**PA3995, Probable transcriptional regulator, Pseudomonas aeruginosa [Q9HX26]**

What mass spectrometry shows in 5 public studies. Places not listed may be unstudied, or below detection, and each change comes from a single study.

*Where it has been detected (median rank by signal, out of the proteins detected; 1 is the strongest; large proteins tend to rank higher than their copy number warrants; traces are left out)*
- cultured cells (Pseudomonas aeruginosa with Pseudomonas phage WCHPA-P1): #1400 of 3400 (1 study)
- cultured cells: #2400 of 3900 (3 studies, 1800 to 2500)

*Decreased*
- Pseudomonas aeruginosa cultured in LB medium to early stationary phase; oxaborole-resistant mutant 7 vs wild type: 1.5x (n=4)
- Pseudomonas aeruginosa cultured in LB medium to early stationary phase; oxaborole-resistant mutant 11 vs wild type: 1.6x (n=4)